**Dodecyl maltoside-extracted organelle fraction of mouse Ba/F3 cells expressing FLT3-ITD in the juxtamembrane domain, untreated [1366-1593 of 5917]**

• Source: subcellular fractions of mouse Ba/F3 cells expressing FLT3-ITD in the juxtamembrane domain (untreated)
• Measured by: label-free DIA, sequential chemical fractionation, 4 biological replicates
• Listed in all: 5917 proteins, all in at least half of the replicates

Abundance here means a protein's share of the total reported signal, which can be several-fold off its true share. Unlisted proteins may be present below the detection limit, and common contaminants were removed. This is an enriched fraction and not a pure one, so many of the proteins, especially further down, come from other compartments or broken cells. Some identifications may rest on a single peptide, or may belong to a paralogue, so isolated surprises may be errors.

1366. Srpra Signal recognition particle receptor subunit alpha [95 ppm, usual location: endoplasmic reticulum]
1367. Rcn1 Reticulocalbin-1 [94 ppm, usual location: endoplasmic reticulum]
1368. Caprin1 Caprin-1 [94 ppm, usual location: cytoplasm and cytoplasmic ribonucleoprotein granule]
1369. Acot7 Cytosolic acyl coenzyme A thioester hydrolase [94 ppm, usual location: cytoplasm and cytosol]
1370. Aldh6a1 Methylmalonate-semialdehyde/malonate-semialdehyde dehydrogenase [acylating], mitochondrial [94 ppm, usual location: mitochondrion]
1371. Slc30a9 Proton-coupled zinc antiporter SLC30A9, mitochondrial [94 ppm, usual location: mitochondrion and nucleus]
1372. Aaas Aladin [94 ppm, usual location: nucleus and nuclear pore complex]
1373. Epdr1 Mammalian ependymin-related protein 1 [94 ppm, usual location: lysosome and secreted]
1374. Vars [94 ppm]
1375. Fkbp4 Peptidyl-prolyl cis-trans isomerase FKBP4 [93 ppm, usual location: cytoplasm and cytosol]
1376. Ube2i SUMO-conjugating enzyme UBC9 [93 ppm, usual location: nucleus and cytoplasm]
1377. Mcm4 DNA replication licensing factor MCM4 [93 ppm, usual location: nucleus and chromosome]
1378. Creg1 Protein CREG1 [93 ppm, usual location: secreted]
1379. Nbas [93 ppm]
1380. Naglu [93 ppm]
1381. Ssrp1 FACT complex subunit SSRP1 [92 ppm, usual location: nucleus and chromosome]
1382. Sdf2l1 Stromal cell-derived factor 2-like protein 1 [92 ppm, usual location: endoplasmic reticulum]
1383. Zc3hav1 Zinc finger CCCH-type antiviral protein 1 [92 ppm, usual location: cytoplasm and nucleus]
1384. Hspa4 Heat shock 70 kDa protein 4 [92 ppm, usual location: cytoplasm]
1385. Tex2 Testis-expressed protein 2 [92 ppm, usual location: endoplasmic reticulum and nucleus]
1386. Idi1 Isopentenyl-diphosphate Delta-isomerase 1 [92 ppm, usual location: peroxisome]
1387. Tubb4b Tubulin beta-4B chain [92 ppm, usual location: cytoplasm and cytoskeleton]
1388. Actr2 Actin-related protein 2 [92 ppm, usual location: cytoplasm and cytoskeleton]
1389. Stx8 Syntaxin-8 [92 ppm, usual location: membrane]
1390. Tmem59 Transmembrane protein 59 [91 ppm, usual location: late endosome membrane and lysosome]
1391. Hacd3 Very-long-chain (3R)-3-hydroxyacyl-CoA dehydratase 3 [91 ppm, usual location: endoplasmic reticulum]
1392. Nploc4 Nuclear protein localization protein 4 homolog [91 ppm, usual location: cytoplasm and cytosol]
1393. Rhbdd1 Rhomboid-related protein 4 [91 ppm, usual location: endoplasmic reticulum and mitochondrion]
1394. Cstf2 Cleavage stimulation factor subunit 2 [91 ppm, usual location: nucleus]
1395. Sec11c Signal peptidase complex catalytic subunit SEC11C [91 ppm, usual location: endoplasmic reticulum]
1396. Ccdc134 Coiled-coil domain-containing protein 134 [91 ppm, usual location: endoplasmic reticulum and secreted]
1397. Pus1 Pseudouridylate synthase 1 homolog [91 ppm, usual location: nucleus and cytoplasm]
1398. Slc39a7 Zinc transporter SLC39A7 [91 ppm, usual location: endoplasmic reticulum and Golgi]
1399. Drap1 Dr1-associated corepressor [91 ppm, usual location: nucleus]
1400. Tmem214 Transmembrane protein 214 [91 ppm, usual location: endoplasmic reticulum]
1401. Acin1 Apoptotic chromatin condensation inducer in the nucleus [90 ppm, usual location: nucleus and nucleoplasm]
1402. Dkc1 H/ACA ribonucleoprotein complex subunit DKC1 [90 ppm, usual location: nucleus and nucleolus]
1403. Tmem70 Transmembrane protein 70, mitochondrial [90 ppm, usual location: mitochondrion]
1404. Acsl4 Long-chain-fatty-acid--CoA ligase 4 [90 ppm, usual location: mitochondrion and peroxisome]
1405. Cers5 Ceramide synthase 5 [90 ppm, usual location: endoplasmic reticulum]
1406. Cap1 Adenylyl cyclase-associated protein 1 [90 ppm, usual location: cell membrane]
1407. Nop16 Nucleolar protein 16 [90 ppm, usual location: nucleus and nucleolus]
1408. Lrp12 Low-density lipoprotein receptor-related protein 12 [90 ppm, usual location: membrane and coated pit]
1409. Strn3 Striatin-3 [90 ppm, usual location: cytoplasm and membrane]
1410. Anxa5 Annexin A5 [90 ppm]
1411. Fgfr1op2 FGFR1 oncogene partner 2 homolog [89 ppm, usual location: cytoplasm]
1412. Psmc2 26S proteasome regulatory subunit 7 [89 ppm, usual location: cytoplasm]
1413. Tgm2 Protein-glutamine gamma-glutamyltransferase 2 [89 ppm, usual location: cytoplasm and cytosol]
1414. Gstz1 Maleylacetoacetate isomerase [89 ppm, usual location: cytoplasm]
1415. Rbbp4 Histone-binding protein RBBP4 [89 ppm, usual location: nucleus and chromosome]
1416. Fuca1 Tissue alpha-L-fucosidase [89 ppm, usual location: lysosome]
1417. Spryd7 SPRY domain-containing protein 7 [89 ppm]
1418. Recql5 ATP-dependent DNA helicase Q5 [89 ppm, usual location: nucleus and nucleoplasm]
1419. Eif4h Eukaryotic translation initiation factor 4H [89 ppm, usual location: cytoplasm and perinuclear region]
1420. Mrpl52 Large ribosomal subunit protein mL52 [89 ppm, usual location: mitochondrion]
1421. Elac2 Zinc phosphodiesterase ELAC protein 2 [89 ppm, usual location: mitochondrion and nucleus]
1422. Gypc Glycophorin-C [89 ppm, seen in 3 of 4, usual location: cell membrane]
1423. Stat1 Signal transducer and activator of transcription 1 [89 ppm, usual location: cytoplasm and nucleus]
1424. Wdr1 WD repeat-containing protein 1 [88 ppm, usual location: cytoplasm and cytoskeleton]
1425. Slc25a46 Mitochondrial outer membrane protein SLC25A46 [88 ppm, usual location: mitochondrion]
1426. Lamtor3 Ragulator complex protein LAMTOR3 [88 ppm, usual location: late endosome membrane]
1427. Bcs1l Mitochondrial chaperone BCS1 [88 ppm, usual location: mitochondrion]
1428. Lrpap1 Alpha-2-macroglobulin receptor-associated protein [88 ppm, usual location: rough endoplasmic reticulum lumen and endoplasmic reticulum]
1429. Myo1b Unconventional myosin-Ib [88 ppm]
1430. Dnpep Aspartyl aminopeptidase [88 ppm, usual location: cytoplasm]
1431. Nhp2 H/ACA ribonucleoprotein complex subunit 2 [88 ppm, usual location: nucleus and nucleolus]
1432. Sec61b Protein transport protein Sec61 subunit beta [88 ppm, usual location: endoplasmic reticulum]
1433. Pdss2 All trans-polyprenyl-diphosphate synthase PDSS2 [88 ppm, usual location: mitochondrion]
1434. Lst1 Leukocyte-specific transcript 1 protein [88 ppm, usual location: membrane]
1435. Akr7a2 Aflatoxin B1 aldehyde reductase member 2 [88 ppm, usual location: mitochondrion and Golgi]
1436. Coq7 NADPH-dependent 3-demethoxyubiquinone 3-hydroxylase, mitochondrial [88 ppm, usual location: mitochondrion]
1437. Psma4 Proteasome subunit alpha type-4 [88 ppm, usual location: cytoplasm and nucleus]
1438. Mtco1 Cytochrome c oxidase subunit 1 [88 ppm, usual location: mitochondrion]
1439. Cdkal1 Threonylcarbamoyladenosine tRNA methylthiotransferase [87 ppm, usual location: endoplasmic reticulum]
1440. Ap2m1 AP-2 complex subunit mu [87 ppm, usual location: cell membrane and membrane]
1441. Tspan8 Tetraspanin-8 [87 ppm, usual location: cell membrane]
1442. Hsdl2 Hydroxysteroid dehydrogenase-like protein 2 [87 ppm, usual location: peroxisome and mitochondrion]
1443. Ap1m1 AP-1 complex subunit mu-1 [87 ppm, usual location: Golgi and cytoplasmic vesicle]
1444. Rab4b Ras-related protein Rab-4B [86 ppm, usual location: cell membrane and early endosome membrane]
1445. Arpc2 Actin-related protein 2/3 complex subunit 2 [86 ppm, usual location: cytoplasm and cytoskeleton]
1446. Icam1 Intercellular adhesion molecule 1 [86 ppm, usual location: membrane]
1447. Osbp Oxysterol-binding protein 1 [86 ppm, usual location: cytoplasm and cytosol]
1448. Lamtor4 Ragulator complex protein LAMTOR4 [86 ppm, usual location: lysosome]
1449. Ptcd2 Pentatricopeptide repeat-containing protein 2, mitochondrial [86 ppm, usual location: mitochondrion]
1450. Eftud2 116 kDa U5 small nuclear ribonucleoprotein component [86 ppm, usual location: nucleus]
1451. Mlycd Malonyl-CoA decarboxylase, mitochondrial [86 ppm, usual location: cytoplasm and mitochondrion]
1452. Slc4a7 Sodium bicarbonate cotransporter 3 [86 ppm, usual location: basolateral cell membrane and apical cell membrane]
1453. Cdk5rap3 CDK5 regulatory subunit-associated protein 3 [86 ppm, usual location: endoplasmic reticulum and cytoplasm]
1454. Dcakd Dephospho-CoA kinase domain-containing protein [86 ppm]
1455. Hsd17b11 Estradiol 17-beta-dehydrogenase 11 [86 ppm, usual location: endoplasmic reticulum and lipid droplet]
1456. Thrap3 Thyroid hormone receptor-associated protein 3 [86 ppm, usual location: nucleus and nucleoplasm]
1457. Mapk15 Mitogen-activated protein kinase 15 [86 ppm, seen in 3 of 4, usual location: cytoplasm and cytoskeleton]
1458. Ces2g [86 ppm]
1459. Hdgf Hepatoma-derived growth factor [86 ppm, usual location: nucleus and cytoplasm]
1460. Capza2 F-actin-capping protein subunit alpha-2 [85 ppm]
1461. Kars [85 ppm]
1462. Abcd3 ATP-binding cassette sub-family D member 3 [85 ppm, usual location: peroxisome]
1463. Orai1 Calcium release-activated calcium channel protein 1 [85 ppm, usual location: cell membrane and basolateral cell membrane]
1464. Pon2 Serum paraoxonase/arylesterase 2 [85 ppm, usual location: membrane]
1465. Hsdl1 Inactive hydroxysteroid dehydrogenase-like protein 1 [84 ppm, usual location: mitochondrion]
1466. Nop2 28S rRNA (cytosine-C(5))-methyltransferase [84 ppm, usual location: nucleus and nucleolus]
1467. Scd2 Stearoyl-CoA desaturase 2 [84 ppm, usual location: endoplasmic reticulum and microsome membrane]
1468. Cox17 Cytochrome c oxidase copper chaperone [84 ppm, usual location: mitochondrion and cytoplasm]
1469. Nudc Nuclear migration protein nudC [84 ppm, usual location: cytoplasm and cytoskeleton]
1470. Hacd2 Very-long-chain (3R)-3-hydroxyacyl-CoA dehydratase 2 [84 ppm, usual location: endoplasmic reticulum]
1471. Upf1 Regulator of nonsense transcripts 1 [84 ppm, usual location: cytoplasm and p-body]
1472. Romo1 Reactive oxygen species modulator 1 [84 ppm, usual location: mitochondrion]
1473. Prpf8 Pre-mRNA-processing-splicing factor 8 [84 ppm, usual location: nucleus]
1474. Galnt2 Polypeptide N-acetylgalactosaminyltransferase 2 [84 ppm, usual location: Golgi and secreted]
1475. Nup50 Nuclear pore complex protein Nup50 [84 ppm, usual location: nucleus and nuclear pore complex]
1476. Pcbd2 Pterin-4-alpha-carbinolamine dehydratase 2 [83 ppm]
1477. Rdh14 Retinol dehydrogenase 14 [83 ppm]
1478. Psmc3 26S proteasome regulatory subunit 6A [83 ppm, usual location: cytoplasm and nucleus]
1479. Mthfd1 C-1-tetrahydrofolate synthase, cytoplasmic [83 ppm, usual location: cytoplasm]
1480. Ndufaf4 NADH dehydrogenase [ubiquinone] 1 alpha subcomplex assembly factor 4 [83 ppm, usual location: mitochondrion and membrane]
1481. Plod1 Procollagen-lysine,2-oxoglutarate 5-dioxygenase 1 [83 ppm, usual location: rough endoplasmic reticulum membrane]
1482. Hmgn5 High mobility group nucleosome-binding domain-containing protein 5 [83 ppm, usual location: nucleus]
1483. Eif3b Eukaryotic translation initiation factor 3 subunit B [83 ppm, usual location: cytoplasm and stress granule]
1484. G6pdx Glucose-6-phosphate 1-dehydrogenase X [83 ppm, usual location: cytoplasm and cytosol]
1485. Lsm2 U6 snRNA-associated Sm-like protein LSm2 [82 ppm, usual location: nucleus]
1486. Fubp3 [82 ppm]
1487. Ddx6 Probable ATP-dependent RNA helicase DDX6 [82 ppm, usual location: cytoplasm and p-body]
1488. Sumo1 Small ubiquitin-related modifier 1 [82 ppm, usual location: nucleus and cytoplasm]
1489. Psma5 Proteasome subunit alpha type-5 [82 ppm, usual location: cytoplasm and nucleus]
1490. Rab38 Ras-related protein Rab-38 [82 ppm, usual location: cell membrane and cytoplasmic vesicle]
1491. Chmp6 Charged multivesicular body protein 6 [82 ppm, usual location: endomembrane system and endosome membrane]
1492. Spr Sepiapterin reductase [82 ppm, usual location: cytoplasm]
1493. Fasn Fatty acid synthase [82 ppm, usual location: cytoplasm and melanosome]
1494. Psmc5 26S proteasome regulatory subunit 8 [82 ppm, usual location: cytoplasm and nucleus]
1495. Jagn1 Protein jagunal homolog 1 [81 ppm, usual location: endoplasmic reticulum]
1496. Rpl37 Large ribosomal subunit protein eL37 [81 ppm, usual location: cytoplasm]
1497. Pigt GPI-anchor transamidase component PIGT [81 ppm, usual location: endoplasmic reticulum]
1498. Larp4 La-related protein 4 [81 ppm, usual location: cytoplasm and stress granule]
1499. Tfb2m Dimethyladenosine transferase 2, mitochondrial [81 ppm, usual location: mitochondrion]
1500. Inf2 Inverted formin-2 [81 ppm, usual location: cytoplasm and perinuclear region]
1501. Tra2a Transformer-2 protein homolog alpha [81 ppm, usual location: nucleus]
1502. Pld3 5'-3' exonuclease PLD3 [81 ppm, usual location: endoplasmic reticulum and lysosome]
1503. Flt3 Receptor-type tyrosine-protein kinase FLT3 [80 ppm, usual location: membrane and endoplasmic reticulum]
1504. Acp1 Low molecular weight phosphotyrosine protein phosphatase [80 ppm, usual location: cytoplasm]
1505. Mtch1 Mitochondrial carrier homolog 1 [80 ppm, usual location: mitochondrion]
1506. Msi2 RNA-binding protein Musashi homolog 2 [80 ppm, usual location: cytoplasm]
1507. Tspan3 Tetraspanin-3 [80 ppm, usual location: membrane]
1508. Gls2 Glutaminase liver isoform, mitochondrial [80 ppm, usual location: mitochondrion]
1509. Rdh13 Retinol dehydrogenase 13 [80 ppm, usual location: mitochondrion]
1510. Ppa1 Inorganic pyrophosphatase [80 ppm, usual location: cytoplasm]
1511. Atp2c1 Calcium-transporting ATPase type 2C member 1 [80 ppm, usual location: Golgi]
1512. Ndc1 Nucleoporin NDC1 [80 ppm, usual location: nucleus and nuclear pore complex]
1513. Eif4a3 Eukaryotic initiation factor 4A-III [80 ppm, usual location: nucleus and cytoplasm]
1514. Copg1 Coatomer subunit gamma-1 [80 ppm, usual location: cytoplasm and cytosol]
1515. Hgsnat Heparan-alpha-glucosaminide N-acetyltransferase [80 ppm, usual location: lysosome]
1516. Il3ra Interleukin-3 receptor subunit alpha [80 ppm, usual location: cell membrane and endomembrane system]
1517. Psmb4 Proteasome subunit beta type-4 [79 ppm, usual location: cytoplasm and nucleus]
1518. Mrpl33 Large ribosomal subunit protein bL33m [79 ppm, usual location: mitochondrion]
1519. Smim15 Small integral membrane protein 15 [79 ppm, usual location: membrane]
1520. Cand1 Cullin-associated NEDD8-dissociated protein 1 [79 ppm, usual location: cytoplasm and nucleus]
1521. Hnrnpul1 Heterogeneous nuclear ribonucleoprotein U-like protein 1 [79 ppm, usual location: nucleus]
1522. Icam2 Intercellular adhesion molecule 2 [79 ppm, usual location: membrane and cell projection]
1523. Mccc1 Methylcrotonoyl-CoA carboxylase subunit alpha, mitochondrial [79 ppm, usual location: mitochondrion]
1524. Cbx5 Chromobox protein homolog 5 [79 ppm, usual location: nucleus and chromosome]
1525. Stx6 Syntaxin-6 [79 ppm, usual location: Golgi and recycling endosome membrane]
1526. Lmnb2 Lamin-B2 [78 ppm, usual location: nucleus]
1527. Rtn4ip1 NAD(P)H oxidoreductase RTN4IP1, mitochondrial [78 ppm, usual location: mitochondrion]
1528. Arpc3 Actin-related protein 2/3 complex subunit 3 [78 ppm, usual location: cytoplasm and cytoskeleton]
1529. Pex6 Peroxisomal ATPase PEX6 [78 ppm, usual location: cytoplasm and cytosol]
1530. Pfkp ATP-dependent 6-phosphofructokinase, platelet type [78 ppm, usual location: cytoplasm]
1531. Prrc2c Protein PRRC2C [78 ppm, usual location: cytoplasm and stress granule]
1532. Dnaja1 DnaJ homolog subfamily A member 1 [78 ppm, usual location: membrane and cytoplasm]
1533. Arl1 ADP-ribosylation factor-like protein 1 [78 ppm, usual location: Golgi and membrane]
1534. Slc38a2 Sodium-coupled neutral amino acid symporter 2 [78 ppm, usual location: cell membrane]
1535. Lyrm2 LYR motif-containing protein 2 [78 ppm, usual location: mitochondrion]
1536. Srrt Serrate RNA effector molecule homolog [78 ppm, usual location: nucleus and nucleoplasm]
1537. Alg2 Alpha-1,3/1,6-mannosyltransferase ALG2 [78 ppm, usual location: endoplasmic reticulum]
1538. Mgat1 Alpha-1,3-mannosyl-glycoprotein 2-beta-N-acetylglucosaminyltransferase [78 ppm, usual location: Golgi and cytoplasm]
1539. Mtmr3 Phosphatidylinositol-3,5-bisphosphate 3-phosphatase MTMR3 [77 ppm, usual location: cytoplasm and cytosol]
1540. Zfpl1 Zinc finger protein-like 1 [77 ppm, usual location: Golgi]
1541. Plec Plectin [77 ppm, usual location: cytoplasm and cytoskeleton]
1542. Eif3d Eukaryotic translation initiation factor 3 subunit D [77 ppm, usual location: cytoplasm]
1543. Mrps18c Small ribosomal subunit protein bS18m [77 ppm, usual location: mitochondrion]
1544. Pum3 Pumilio homolog 3 [77 ppm, usual location: nucleus and nucleolus]
1545. Slc25a32 Solute carrier family 25 member 32 [77 ppm, usual location: mitochondrion]
1546. Nup93 Nuclear pore complex protein Nup93 [77 ppm, usual location: nucleus and nuclear pore complex]
1547. Bicra BRD4-interacting chromatin-remodeling complex-associated protein [77 ppm, usual location: nucleus]
1548. Btf3 Transcription factor BTF3 [77 ppm, usual location: cytoplasm and nucleus]
1549. Dars [77 ppm]
1550. Gna13 Guanine nucleotide-binding protein subunit alpha-13 [77 ppm, usual location: membrane and melanosome]
1551. Ergic2 Endoplasmic reticulum-Golgi intermediate compartment protein 2 [77 ppm, usual location: endoplasmic reticulum and Golgi]
1552. Hdhd3 Haloacid dehalogenase-like hydrolase domain-containing protein 3 [77 ppm]
1553. Tamm41 Phosphatidate cytidylyltransferase, mitochondrial [77 ppm, usual location: mitochondrion]
1554. Kpna3 Importin subunit alpha-4 [77 ppm, usual location: cytoplasm and nucleus]
1555. Rsad1 Radical S-adenosyl methionine domain-containing protein 1, mitochondrial [77 ppm, usual location: mitochondrion]
1556. Cct6a T-complex protein 1 subunit zeta [77 ppm, usual location: cytoplasm]
1557. Galk1 Galactokinase [77 ppm]
1558. Tuba4a Tubulin alpha-4A chain [76 ppm, usual location: cytoplasm and cytoskeleton]
1559. Ldlr Low-density lipoprotein receptor [76 ppm, usual location: cell membrane and membrane]
1560. Actbl2 Beta-actin-like protein 2 [76 ppm, usual location: cytoplasm and cytoskeleton]
1561. Fundc2 FUN14 domain-containing protein 2 [76 ppm, usual location: mitochondrion and nucleus]
1562. St8sia4 CMP-N-acetylneuraminate-poly-alpha-2,8-sialyltransferase [76 ppm, usual location: Golgi and secreted]
1563. Tha1 [76 ppm]
1564. Eif3e Eukaryotic translation initiation factor 3 subunit E [76 ppm, usual location: cytoplasm and nucleus]
1565. Sfxn2 Sideroflexin-2 [76 ppm, usual location: mitochondrion]
1566. Ahcyl1 S-adenosylhomocysteine hydrolase-like protein 1 [76 ppm, usual location: endoplasmic reticulum and cytoplasm]
1567. Rp2 Protein XRP2 [76 ppm, usual location: cell membrane and cell projection]
1568. Golgb1 [76 ppm]
1569. Jak1 Tyrosine-protein kinase JAK1 [76 ppm, usual location: endomembrane system]
1570. Tomm5 Mitochondrial import receptor subunit TOM5 homolog [76 ppm, usual location: mitochondrion]
1571. Dhx30 ATP-dependent RNA helicase DHX30 [75 ppm, usual location: cytoplasm and mitochondrion]
1572. Psmc1 26S proteasome regulatory subunit 4 [75 ppm, usual location: cytoplasm and nucleus]
1573. Hexb Beta-hexosaminidase subunit beta [75 ppm, usual location: lysosome and cytoplasmic vesicle]
1574. Gosr1 Golgi SNAP receptor complex member 1 [75 ppm, usual location: Golgi]
1575. Ppid Peptidyl-prolyl cis-trans isomerase D [75 ppm, usual location: cytoplasm and nucleus]
1576. Pptc7 Protein phosphatase PTC7 homolog [75 ppm, usual location: mitochondrion]
1577. Sap18 Histone deacetylase complex subunit SAP18 [75 ppm, usual location: nucleus and cytoplasm]
1578. Myl6 Myosin light polypeptide 6 [75 ppm]
1579. Mfn2 Mitofusin-2 [75 ppm, usual location: mitochondrion]
1580. Psma6 Proteasome subunit alpha type-6 [75 ppm, usual location: cytoplasm and nucleus]
1581. Atp11b Phospholipid-transporting ATPase IF [75 ppm, usual location: recycling endosome membrane and early endosome]
1582. Mccc2 Methylcrotonoyl-CoA carboxylase beta chain, mitochondrial [75 ppm, usual location: mitochondrion]
1583. Snrnp200 U5 small nuclear ribonucleoprotein 200 kDa helicase [75 ppm, usual location: nucleus]
1584. Eif2s1 Eukaryotic translation initiation factor 2 subunit 1 [74 ppm, usual location: cytoplasm and stress granule]
1585. Eif3i Eukaryotic translation initiation factor 3 subunit I [74 ppm, usual location: cytoplasm]
1586. Synj2bp Synaptojanin-2-binding protein [74 ppm, usual location: mitochondrion and cytoplasm]
1587. Bcl2l1 Bcl-2-like protein 1 [74 ppm, usual location: mitochondrion and nucleus]
1588. Echdc1 Ethylmalonyl-CoA decarboxylase [74 ppm, usual location: cytoplasm and cytosol]
1589. Rnf126 E3 ubiquitin-protein ligase RNF126 [74 ppm, usual location: cytoplasm and nucleus]
1590. Fam3a Protein FAM3A [74 ppm, usual location: secreted]
1591. Timm8a1 Mitochondrial import inner membrane translocase subunit Tim8 A [74 ppm, usual location: mitochondrion]
1592. Sec23b Protein transport protein Sec23B [74 ppm, usual location: cytoplasmic vesicle and copii-coated vesicle membrane]
1593. Slc35c1 GDP-fucose transporter 1 [74 ppm, usual location: Golgi]